== Rattus norvegicus Cbx4 (Chromobox 4) [A0A8I6ACN6] ==

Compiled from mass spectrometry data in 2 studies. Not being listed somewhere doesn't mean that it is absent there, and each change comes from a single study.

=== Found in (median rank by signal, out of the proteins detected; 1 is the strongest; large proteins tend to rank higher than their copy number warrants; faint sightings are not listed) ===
  INS-1E cells	no. 4000 of 10000 (1 study)

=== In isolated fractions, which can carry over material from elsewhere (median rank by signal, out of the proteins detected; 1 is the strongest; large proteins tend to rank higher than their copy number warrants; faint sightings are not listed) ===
  INS-1E cells, nucleus	no. 1500 of 9300 (1 study)
  INS-1E cells, membranes	no. 2700 of 9300 (1 study)

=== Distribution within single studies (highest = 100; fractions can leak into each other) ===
  fractions of INS-1E cells: nucleus 100, membranes 30, whole 18, cytoplasm 2

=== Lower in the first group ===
  rat alveolar macrophage NR8383 cells; iE-DAP (24 h) vs untreated: 1.6× (n=4)

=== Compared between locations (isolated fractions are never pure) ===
  Rattus norvegicus INS-1E cells; cytoplasm vs total lysate: 13× lower (n=3)
  Rattus norvegicus INS-1E cells; nucleus vs total lysate: 5.1× higher (n=3)